# Targeted central carbon metabolites in LPS-activated mouse splenic B cells (Cre control)

Splenic B cells from mice carrying only the CD23-Cre transgene were activated with bacterial lipopolysaccharide (LPS) for three days. Viable cells were then sorted and extracted with perchloric acid. Selected phosphorylated metabolites, nucleotides and organic acids from glycolysis and the TCA cycle were measured by ion chromatography–tandem mass spectrometry. These cells serve as the control for B cells in which a dominant-negative mitochondrial DNA helicase depletes mitochondrial DNA.

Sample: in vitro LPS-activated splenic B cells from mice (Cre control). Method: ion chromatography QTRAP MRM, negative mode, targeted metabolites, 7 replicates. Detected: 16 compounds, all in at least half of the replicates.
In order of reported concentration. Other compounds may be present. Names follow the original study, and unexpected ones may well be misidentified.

| compound | seen in |
| --- | --- |
| ATP | 7/7 |
| Malic acid | 7/7 |
| ADP | 7/7 |
| Succinic acid | 7/7 |
| Glucose | 7/7 |
| UDP | 5/7 |
| Lactic acid | 7/7 |
| Fumaric acid | 7/7 |
| AMP | 7/7 |
| UDP-N-acetylglucosamine | 7/7 |
| Erythrose 4-phosphate | 5/7 |
| 2-Oxoglutaric acid | 7/7 |
| 3-Phosphoglyceric acid | 7/7 |
| Itaconic acid | 7/7 |
| Phosphoenolpyruvic acid | 6/7 |
| Isocitric acid | 6/7 |

ATP stands out as the largest share of the measured metabolites, followed by the TCA-cycle intermediate malate, then ADP and succinate. Itaconate, an immunometabolite that LPS stimulation can induce, is detected at a low level. Some of the glucose may come from the culture medium.